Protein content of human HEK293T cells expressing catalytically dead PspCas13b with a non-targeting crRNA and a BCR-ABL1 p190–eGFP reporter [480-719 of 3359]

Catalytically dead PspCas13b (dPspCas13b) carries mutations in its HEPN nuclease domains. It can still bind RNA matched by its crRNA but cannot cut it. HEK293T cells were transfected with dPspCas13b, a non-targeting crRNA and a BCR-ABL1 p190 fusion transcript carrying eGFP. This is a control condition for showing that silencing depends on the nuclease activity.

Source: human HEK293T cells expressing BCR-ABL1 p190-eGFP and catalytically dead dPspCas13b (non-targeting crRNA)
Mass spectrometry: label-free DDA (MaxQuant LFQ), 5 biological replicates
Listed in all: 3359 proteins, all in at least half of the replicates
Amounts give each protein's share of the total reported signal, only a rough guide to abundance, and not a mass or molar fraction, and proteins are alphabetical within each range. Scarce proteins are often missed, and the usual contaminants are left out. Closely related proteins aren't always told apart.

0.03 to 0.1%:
HSD17B10 3-hydroxyacyl-CoA dehydrogenase type-2 [Q99714]
PYCR2 Pyrroline-5-carboxylate reductase 2 [Q96C36]
RTCB RNA-splicing ligase RtcB homolog [Q9Y3I0]
TOP1 DNA topoisomerase 1 [P11387]

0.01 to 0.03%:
AARS1 Alanine--tRNA ligase, cytoplasmic [P49588]
ABCE1 ATP-binding cassette sub-family E member 1 [P61221]
ABCF2 ATP-binding cassette sub-family F member 2 [Q9UG63]
ACAD11 Acyl-CoA dehydrogenase family member 11 [Q709F0]
ACO2 Aconitate hydratase, mitochondrial [Q99798]
ACP1 Low molecular weight phosphotyrosine protein phosphatase [P24666]
ACTR1A Alpha-centractin [P61163]
ACTR2 Actin-related protein 2 [P61160]
ADH5 Alcohol dehydrogenase class-3 [P11766]
AHSA1 Activator of 90 kDa heat shock protein ATPase homolog 1 [O95433]
AIFM1 Apoptosis-inducing factor 1, mitochondrial [O95831]
AIMP2 Aminoacyl tRNA synthase complex-interacting multifunctional protein 2 [Q13155]
AKR1A1 Aldo-keto reductase family 1 member A1 [P14550]
API5 Apoptosis inhibitor 5 [Q9BZZ5]
ARF4 ADP-ribosylation factor 4 [P18085]
ASNS Asparagine synthetase [glutamine-hydrolyzing] [P08243]
ATP1B3 Sodium/potassium-transporting ATPase subunit beta-3 [P54709]
ATP5F1C ATP synthase F(1) complex subunit gamma, mitochondrial [P36542]
ATP5F1D ATP synthase F(1) complex subunit delta, mitochondrial [P30049]
ATP5F1EP2/ATP5F1E ATP synthase subunit epsilon-like protein, mitochondrial [Q5VTU8]
ATP5IF1 ATPase inhibitor, mitochondrial [Q9UII2]
ATP5MF-PTCD1 Pentatricopeptide repeat-containing protein 1, mitochondrial [G3V325]
ATP5MG ATP synthase F(0) complex subunit g, mitochondrial [O75964]
ATP5MK ATP synthase F(0) complex subunit k, mitochondrial [Q96IX5]
ATP5PB ATP synthase peripheral stalk subunit b, mitochondrial [P24539]
ATP5PO ATP synthase peripheral stalk subunit OSCP, mitochondrial [P48047]
BCLAF1 Bcl-2-associated transcription factor 1 [Q9NYF8]
BOLA2 BolA-like protein 2 [Q9H3K6]
BRIX1 Ribosome biogenesis protein BRX1 homolog [Q8TDN6]
BZW1 eIF5-mimic protein 2 [Q7L1Q6]
CAD Multifunctional protein CAD [P27708]
CAPZA1 F-actin-capping protein subunit alpha-1 [P52907]
CAPZB F-actin-capping protein subunit beta [B1AK88]
CBR1 Carbonyl reductase [NADPH] 1 [P16152]
CDC37 Hsp90 co-chaperone Cdc37 [Q16543]
CDC42 Cell division control protein 42 homolog [P60953]
CDC5L Cell division cycle 5-like protein [Q99459]
CDV3 Protein CDV3 homolog [Q9UKY7]
CLIC1 Chloride intracellular channel protein 1 [O00299]
CLNS1A Methylosome subunit pICln [P54105]
CNBP CCHC-type zinc finger nucleic acid binding protein [P62633]
COPB1 Coatomer subunit beta [P53618]
COX6C Cytochrome c oxidase subunit 6C [P09669]
CPNE3 Copine-3 [O75131]
CRABP2 Cellular retinoic acid-binding protein 2 [P29373]
CSDE1 Cold shock domain-containing protein E1 [O75534]
CSNK2A1/CSNK2A3 Casein kinase II subunit alpha [P68400]
CTPS1 CTP synthase 1 [P17812]
CTPS2 CTP synthase 2 [Q9NRF8]
DCTN1 Dynactin subunit 1 [Q14203]
DCTN3 Dynactin subunit 3 [O75935]
DDOST Dolichyl-diphosphooligosaccharide--protein glycosyltransferase 48 kDa subunit [P39656]
DDX1 ATP-dependent RNA helicase DDX1 [Q92499]
DDX18 ATP-dependent RNA helicase DDX18 [Q9NVP1]
DDX6 Probable ATP-dependent RNA helicase DDX6 [P26196]
DEK Protein DEK [P35659]
DIS3 Exosome complex exonuclease RRP44 [Q9Y2L1]
DLD Dihydrolipoyl dehydrogenase, mitochondrial [P09622]
DNAJA1 DnaJ homolog subfamily A member 1 [P31689]
DNAJB11 DnaJ homolog subfamily B member 11 [Q9UBS4]
DNPH1 5-hydroxymethyl-dUMP N-hydrolase [O43598]
DRG1 Developmentally-regulated GTP-binding protein 1 [Q9Y295]
DSTN Destrin [P60981]
DUT Deoxyuridine 5'-triphosphate nucleotidohydrolase, mitochondrial [P33316]
ECHS1 Enoyl-CoA hydratase, mitochondrial [P30084]
EEF1A2 Elongation factor 1-alpha 2 [Q05639]
EFTUD2 116 kDa U5 small nuclear ribonucleoprotein component [Q15029]
EIF3B Eukaryotic translation initiation factor 3 subunit B [P55884]
EIF3D Eukaryotic translation initiation factor 3 subunit D [O15371]
EIF3E Eukaryotic translation initiation factor 3 subunit E [P60228]
EIF3F Eukaryotic translation initiation factor 3 subunit F [O00303]
EIF3G Eukaryotic translation initiation factor 3 subunit G [O75821]
EIF3H Eukaryotic translation initiation factor 3 subunit H [O15372]
EIF3K Eukaryotic translation initiation factor 3 subunit K [Q9UBQ5]
EIF4B Eukaryotic translation initiation factor 4B [P23588]
EIF4G1 Eukaryotic translation initiation factor 4 gamma 1 [Q04637]
EIF4H Eukaryotic translation initiation factor 4H [Q15056]
EMG1 Ribosomal RNA small subunit methyltransferase NEP1 [Q92979]
EPHX1 Epoxide hydrolase 1 [P07099]
ERH Enhancer of rudimentary homolog [P84090]
ERP29 Endoplasmic reticulum resident protein 29 [P30040]
EWSR1 RNA-binding protein EWS [Q01844]
EXOSC3 Exosome complex component RRP40 [Q9NQT5]
EZR Ezrin [P15311]
FABP5 Fatty acid-binding protein 5 [Q01469]
FAM50A Protein FAM50A [Q14320]
FARSA Phenylalanine--tRNA ligase alpha subunit [Q9Y285]
FDPS Farnesyl pyrophosphate synthase [P14324]
FEN1 Flap endonuclease 1 [P39748]
FSCN1 Fascin [Q16658]
FUBP1 Far upstream element-binding protein 1 [Q96AE4]
GDI1 Rab GDP dissociation inhibitor alpha [P31150]
GLRX3 Glutaredoxin-3 [O76003]
GNB1 Guanine nucleotide-binding protein G(I)/G(S)/G(T) subunit beta-1 [P62873]
GOT1 Aspartate aminotransferase, cytoplasmic [P17174]
GRHPR Glyoxylate reductase/hydroxypyruvate reductase [Q9UBQ7]
GRSF1 G-rich sequence factor 1 [Q12849]
GSTO1 Glutathione S-transferase omega-1 [P78417]
GTF2I General transcription factor II-I [P78347]
H1-10 Histone H1.10 [Q92522]
HACD3 Very-long-chain (3R)-3-hydroxyacyl-CoA dehydratase 3 [Q9P035]
HADH Hydroxyacyl-coenzyme A dehydrogenase, mitochondrial [Q16836]
HADHA Trifunctional enzyme subunit alpha, mitochondrial [P40939]
HAT1 Histone acetyltransferase type B catalytic subunit [O14929]
HMGA1 High mobility group protein HMG-I/HMG-Y [P17096]
HSPB1 Heat shock protein beta-1 [P04792]
HSPH1 Heat shock protein 105 kDa [Q92598]
HYOU1 Hypoxia up-regulated protein 1 [Q9Y4L1]
IARS1 Isoleucine--tRNA ligase, cytoplasmic [P41252]
IARS2 Isoleucine--tRNA ligase, mitochondrial [Q9NSE4]
IDH1 Isocitrate dehydrogenase [NADP] cytoplasmic [O75874]
KARS1 Lysine--tRNA ligase [Q15046]
KATNAL2 Katanin p60 ATPase-containing subunit A-like 2 [Q8IYT4]
LAMC1 Laminin subunit gamma-1 [P11047]
LARS1 Leucine--tRNA ligase, cytoplasmic [Q9P2J5]
LBR Delta(14)-sterol reductase LBR [Q14739]
LSM4 U6 snRNA-associated Sm-like protein LSm4 [Q9Y4Z0]
LTA4H Leukotriene A-4 hydrolase [P09960]
MAP4 Microtubule-associated protein 4 [P27816]
MARS1 Methionine--tRNA ligase, cytoplasmic [P56192]
MCM6 DNA replication licensing factor MCM6 [Q14566]
MCM7 DNA replication licensing factor MCM7 [P33993]
MCTS1 Malignant T-cell-amplified sequence 1 [Q9ULC4]
MRI1 Methylthioribose-1-phosphate isomerase [Q9BV20]
MRTO4 mRNA turnover protein 4 homolog [Q9UKD2]
MTAP S-methyl-5'-thioadenosine phosphorylase [Q13126]
NAA10 N-alpha-acetyltransferase 10 [P41227]
NAA50 N-alpha-acetyltransferase 50 [Q9GZZ1]
NANS N-acetylneuraminate-9-phosphate synthase [Q9NR45]
NDUFS1 NADH-ubiquinone oxidoreductase 75 kDa subunit, mitochondrial [P28331]
NIPSNAP1 Protein NipSnap homolog 1 [Q9BPW8]
NOLC1 Nucleolar and coiled-body phosphoprotein 1 [Q14978]
NOP2 28S rRNA (cytosine(4447)-C(5))-methyltransferase [P46087]
NOP58 Nucleolar protein 58 [Q9Y2X3]
NPEPPS Puromycin-sensitive aminopeptidase [P55786]
NSDHL Sterol-4-alpha-carboxylate 3-dehydrogenase, decarboxylating [Q15738]
NSL1 Kinetochore-associated protein NSL1 homolog [Q96IY1]
NSUN2 RNA cytosine C(5)-methyltransferase NSUN2 [Q08J23]
NUDC Nuclear migration protein nudC [Q9Y266]
NUDT5 ADP-sugar pyrophosphatase [Q9UKK9]
NUTF2 Nuclear transport factor 2 [P61970]
OAT Ornithine aminotransferase, mitochondrial [P04181]
OTUB1 Ubiquitin thioesterase OTUB1 [Q96FW1]
PAFAH1B2 Platelet-activating factor acetylhydrolase IB subunit alpha2 [P68402]
PCMT1 Protein-L-isoaspartate(D-aspartate) O-methyltransferase [P22061]
PDHA1 Pyruvate dehydrogenase E1 component subunit alpha, somatic form, mitochondrial [P08559]
PELP1 Proline-, glutamic acid- and leucine-rich protein 1 [Q8IZL8]
PFAS Phosphoribosylformylglycinamidine synthase [O15067]
PFN2 Profilin [G5E9Q6]
PIN4 Peptidyl-prolyl cis-trans isomerase NIMA-interacting 4 [Q9Y237]
PITPNB Phosphatidylinositol transfer protein beta isoform [P48739]
PNP Purine nucleoside phosphorylase [P00491]
PPP1CC Serine/threonine-protein phosphatase PP1-gamma catalytic subunit [P36873]
PRDX5 Peroxiredoxin-5, mitochondrial [P30044]
PRKCSH Glucosidase 2 subunit beta [P14314]
PRPF3 U4/U6 small nuclear ribonucleoprotein Prp3 [O43395]
PRRC2A Protein PRRC2A [P48634]
PSMA3 Proteasome subunit alpha type-3 [P25788]
PSMB1 Proteasome subunit beta type-1 [P20618]
PSMB2 Proteasome subunit beta type-2 [P49721]
PSMB3 Proteasome subunit beta type-3 [P49720]
PSMB4 Proteasome subunit beta type-4 [P28070]
PSMB5 Proteasome subunit beta type-5 [P28074]
PSMC1 26S proteasome regulatory subunit 4 [P62191]
PSMD1 26S proteasome non-ATPase regulatory subunit 1 [Q99460]
PSMD12 26S proteasome non-ATPase regulatory subunit 12 [O00232]
PSMD14 26S proteasome non-ATPase regulatory subunit 14 [O00487]
PSMD6 26S proteasome non-ATPase regulatory subunit 6 [Q15008]
PSME3 Proteasome activator complex subunit 3 [P61289]
PUF60 Poly(U)-binding-splicing factor PUF60 [Q9UHX1]
PYGL Glycogen phosphorylase, liver form [P06737]
RAB11B Ras-related protein Rab-11B [Q15907]
RAB7A Ras-related protein Rab-7a [P51149]
RAC1 Ras-related C3 botulinum toxin substrate 1 [P63000]
RAD23B UV excision repair protein RAD23 homolog B [P54727]
RANGAP1 Ran GTPase-activating protein 1 [P46060]
RAP1B/RAP1BL Ras-related protein Rap-1b [P61224]
RARS1 Arginine--tRNA ligase, cytoplasmic [P54136]
RBM14 RNA-binding protein 14 [Q96PK6]
RBM39 RNA-binding protein 39 [Q14498]
RBM8A RNA-binding protein 8A [Q9Y5S9]
RCC2 Protein RCC2 [Q9P258]
RFC2 Replication factor C subunit 2 [P35250]
RHOA Transforming protein RhoA [P61586]
RPLP1 Large ribosomal subunit protein P1 [P05386]
RRM1 Ribonucleoside-diphosphate reductase large subunit [P23921]
RRP1B Ribosomal RNA processing protein 1 homolog B [Q14684]
RTN3 Reticulon-3 [O95197]
SAFB Scaffold attachment factor B1 [Q15424]
SAR1A Small COPII coat GTPase SAR1A [Q9NR31]
SARNP SAP domain-containing ribonucleoprotein [P82979]
SEC61A1 Protein transport protein Sec61 subunit alpha isoform 1 [P61619]
SEPTIN2 Septin-2 [Q15019]
SF3A3 Splicing factor 3A subunit 3 [Q12874]
SF3B2 Splicing factor 3B subunit 2 [Q13435]
SFXN1 Sideroflexin-1 [Q9H9B4]
SLC16A1 Monocarboxylate transporter 1 [P53985]
SLC1A5 Neutral amino acid transporter B(0) [Q15758]
SLIRP SRA stem-loop-interacting RNA-binding protein, mitochondrial [Q9GZT3]
SMAP Small acidic protein [O00193]
SMU1 WD40 repeat-containing protein SMU1 [Q2TAY7]
SNRNP200 U5 small nuclear ribonucleoprotein 200 kDa helicase [O75643]
SNRNP70 U1 small nuclear ribonucleoprotein 70 kDa [P08621]
SNRPA1 U2 small nuclear ribonucleoprotein A' [P09661]
SNRPB2 U2 small nuclear ribonucleoprotein B'' [P08579]
SNRPF Small nuclear ribonucleoprotein F [P62306]
SNU13 NHP2-like protein 1 [P55769]
SRP9 Signal recognition particle 9 kDa protein [P49458]
SRRM1 Serine/arginine repetitive matrix protein 1 [Q8IYB3]
SRSF10 Serine/arginine-rich splicing factor 10 [O75494]
SSR1 Translocon-associated protein subunit alpha [P43307]
SSR4 Translocon-associated protein subunit delta [P51571]
SSRP1 FACT complex subunit SSRP1 [Q08945]
STRBP Spermatid perinuclear RNA-binding protein [Q96SI9]
STT3A Dolichyl-diphosphooligosaccharide--protein glycosyltransferase subunit STT3A [P46977]
SUMO1 Small ubiquitin-related modifier 1 [P63165]
TARDBP TAR DNA-binding protein 43 [Q13148]
TARS1 Threonine--tRNA ligase 1, cytoplasmic [P26639]
TLN1 Talin-1 [Q9Y490]
TMED10 Transmembrane emp24 domain-containing protein 10 [P49755]
TMEM109 Voltage-gated monoatomic cation channel TMEM109 [Q9BVC6]
TMEM33 Transmembrane protein 33 [P57088]
TOMM20 Mitochondrial import receptor subunit TOM20 homolog [Q15388]
TOMM40 Mitochondrial import receptor subunit TOM40 homolog [O96008]
TP53 Cellular tumor antigen p53 [P04637]
TSN Translin [Q15631]
TWF2 Twinfilin-2 [Q6IBS0]
TXNDC17 Thioredoxin domain-containing protein 17 [Q9BRA2]
U2AF1/U2AF1L4 Splicing factor U2AF 35 kDa subunit [Q01081]
UBE2I SUMO-conjugating enzyme UBC9 [P63279]
UBE2M NEDD8-conjugating enzyme Ubc12 [P61081]
UBE2N Ubiquitin-conjugating enzyme E2 N [P61088]
VCL Vinculin [P18206]
WDHD1 WD repeat and HMG-box DNA-binding protein 1 [O75717]
WDR12 Ribosome biogenesis protein WDR12 [Q9GZL7]
YWHAB 14-3-3 protein beta/alpha [P31946]